## Mus musculus Kcnk2 (Potassium channel subfamily K member 2) [P97438]

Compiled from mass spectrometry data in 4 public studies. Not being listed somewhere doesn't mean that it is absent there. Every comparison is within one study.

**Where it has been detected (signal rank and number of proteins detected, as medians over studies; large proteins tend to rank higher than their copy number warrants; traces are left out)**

• heart left ventricle: no. 1600 of 2900 (1 study)
• brain: no. 4500 of 8300 (1 study)
• striatum: no. 4800 of 8800 (1 study)

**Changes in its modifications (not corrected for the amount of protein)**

• S348 phosphorylation (P97438): cortex of 4-6 week-old mice | TrkC D240A;D242A knock-in vs wild type | 1.3× higher (n=4)